**Acinetobacter baumannii rpsM – 30S ribosomal protein S13**

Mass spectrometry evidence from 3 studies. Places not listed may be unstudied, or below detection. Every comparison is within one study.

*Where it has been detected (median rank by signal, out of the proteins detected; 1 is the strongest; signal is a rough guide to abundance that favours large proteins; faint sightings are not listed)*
* cultured cells [no. 100 of 1800 (3 studies, 27 to 330)]

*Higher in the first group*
* Acinetobacter baumannii ATCC 19606 cells; xanthocillin X vs DMSO: 1.6-fold (n=4)
* cultured Acinetobacter baumannii multi-drug resistant environmental strain AB472 cells grown in LB broth; lyophilized vs flash-frozen cell pellets before bead-beating: 4.2-fold (n=5)